## Homo sapiens BEN domain-containing protein 5 (BEND5)

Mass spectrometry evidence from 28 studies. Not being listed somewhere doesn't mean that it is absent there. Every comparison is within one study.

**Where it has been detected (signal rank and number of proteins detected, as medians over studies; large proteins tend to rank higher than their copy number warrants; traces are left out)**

- ovarian tumor [rank 2800 of 7300 (1 study)]
- N/TERT keratinocytes [rank 2300 of 4700 (1 study)]
- Jurkat cells [rank 3900 of 7700 (1 study)]
- SH-SY5Y cells [rank 3800 of 7100 (3 studies, 3500 to 5900)]
- iPSC-derived neural cells [rank 4400 of 8300 (1 study)]
- RKO cells [rank 4100 of 7000 (1 study)]
- Mast97 cells [rank 4600 of 8700 (1 study)]
- iPSC-derived dopaminergic neurons [rank 4600 of 8800 (1 study)]
- foreskin fibroblasts [rank 5200 of 9000 (1 study)]
- iPSC-derived neuronal cells [rank 4800 of 7600 (1 study)]
- MAST109 cells [rank 5300 of 8700 (1 study)]
- Merkel cell carcinoma xenograft tumor (Homo sapiens with Mus musculus) [rank 5900 of 11000 (1 study)]
- KCNR cells [rank 5500 of 8700 (1 study)]
- embryoid bodies [rank 5700 of 8900 (1 study)]
- iPSC-derived cardiomyocytes [rank 7100 of 11000 (1 study)]

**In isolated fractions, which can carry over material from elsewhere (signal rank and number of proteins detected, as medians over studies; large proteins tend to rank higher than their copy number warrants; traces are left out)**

- RL95-2 cells, extracellular vesicles [rank 320 of 1400 (1 study)]

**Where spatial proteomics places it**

- nucleus [NCI-H1975 cells, NCI-H2009 cells, iNeurons]

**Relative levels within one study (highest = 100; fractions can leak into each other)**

- bone cancer cell lines 100, upper aerodigestive tract cancer cell lines 37, lung cancer cell lines 18, kidney cancer cell lines 17, down to soft tissue cancer cell lines 6
- foreskin fibroblasts 100, embryoid bodies 54, embryonic stem cells 18
- COG-LL-319h cells 100, 697 cells 97, MHH-CALL-3 cells 84, MHH-CALL-4 cells 78, down to TANOUE cells 21
- fractions of neural stem cells: nucleus 100, whole 14, cytosol 6

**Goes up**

- human neural stem cells differentiated in culture for 14 days vs human neural stem cells in culture; 14 days of differentiation (PBS) vs undifferentiated: 1.6x (n=3)
- embryoid bodies differentiated from human H9 embryonic stem cells vs human H9 embryonic stem cells; embryoid body differentiation vs undifferentiated stem cells: 2x (n=3)
- embryoid bodies differentiated from human HS980 embryonic stem cells vs human HS980 embryonic stem cells; embryoid body differentiation vs undifferentiated stem cells: 2.9x (n=3)
- human hiPSC-derived Ngn2-induced neurons vs human hiPSCs; Ngn2-induced neurons (18 days) vs hiPSCs: 3.1x (n=2)
- H9 human embryonic stem cells differentiating into induced neurons by NGN2 induction; day 1 vs day 0 of neuronal differentiation: 3x (n=2)
- H9 human embryonic stem cells differentiating into induced neurons by NGN2 induction; day 2 vs day 0 of neuronal differentiation: 2.4x (n=2)
- H9 human embryonic stem cells differentiating into induced neurons by NGN2 induction; day 4 vs day 0 of neuronal differentiation: 2.8x (n=2)
- H9 human embryonic stem cells differentiating into induced neurons by NGN2 induction; day 6 vs day 0 of neuronal differentiation: 3.6x (n=2); this study has 3 more such comparisons
- human KOLF2.1J iPSCs differentiated into neurons in culture; day 3 of neuronal differentiation vs undifferentiated iPSCs: 4.2x (n=5)
- human KOLF2.1J iPSCs differentiated into neurons in culture; day 7 of neuronal differentiation vs undifferentiated iPSCs: 2.7x (n=5)
- human KOLF2.1J iPSCs differentiated into neurons in culture; day 10 of neuronal differentiation vs undifferentiated iPSCs: 3.5x (n=5)
- human KOLF2.1J iPSCs differentiated into neurons in culture; day 14 of neuronal differentiation vs undifferentiated iPSCs: 3.5x (n=5)
- human KOLF2.1J iPSCs differentiated into neurons in culture; day 21 of neuronal differentiation vs undifferentiated iPSCs: 3.2x (n=5)
- human Ff-I01 iPSCs differentiated into hepatocyte-like cells in 2D culture; day 11 of differentiation vs day 0 iPSCs: 2.2x (n=3)
- early-stage non-small cell lung cancer tumours; large cell neuroendocrine carcinoma vs adenocarcinoma: 2.3x (n=10)
- human SEM B-cell acute lymphoblastic leukemia cells carrying an auxin-inducible degron on CTCF; CTCF degradation by IAA (48 h) vs untreated: 1.3x (n=3)
- human SH-SY5Y neuroblastoma cells; retinoic acid in 10% FBS for 6 days vs undifferentiated: 1.9x (n=3)
- human SH-SY5Y neuroblastoma cells; retinoic acid in 3% FBS for 6 days vs undifferentiated: 1.7x (n=3)

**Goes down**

- primary B cells isolated from human peripheral blood and cultured; EBV infection (2 days) vs uninfected: 1.8x (n=3)
- primary B cells isolated from human peripheral blood and cultured; EBV infection (28 days) vs uninfected: 2.5x (n=3)

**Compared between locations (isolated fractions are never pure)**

- Homo sapiens; foreskin fibroblasts vs HS980 embryonic stem cells: 5.5x higher (n=3)
- extracellular vesicles from conditioned medium of human Jurkat cells; 100,000 g pellet vs 10,000 g pellet: 2.1x higher (n=3)
- human neural stem cells; nucleus vs whole cell input: 5.6x higher (n=4)
- human neural stem cells; nucleus vs cytosol: 12x higher (n=4)

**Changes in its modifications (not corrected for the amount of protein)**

- S361 phosphorylation (Q7L4P6): human pluripotent stem cells differentiating into cerebral organoids; 4 days vs 0 min of differentiation: 1.3x higher (n=4)
- S361 phosphorylation (Q7L4P6): human pluripotent stem cells differentiating into cerebral organoids; 8 days vs 0 min of differentiation: 1.5x higher (n=4)
- S53 phosphorylation (Q7L4P6): human pluripotent stem cells differentiating into cerebral organoids; 8 days vs 0 min of differentiation: 1.6x higher (n=4)